Felis catus GNB4, G protein subunit beta 4

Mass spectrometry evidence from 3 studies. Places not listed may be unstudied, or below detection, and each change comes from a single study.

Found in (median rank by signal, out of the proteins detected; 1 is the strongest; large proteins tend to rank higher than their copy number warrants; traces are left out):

  brain	no. 440 of 1300 (1 study)
  oocytes	no. 720 of 3200 (1 study)
  renal cortex	no. 980 of 2600 (1 study)
  renal medulla	no. 1700 of 2400 (1 study)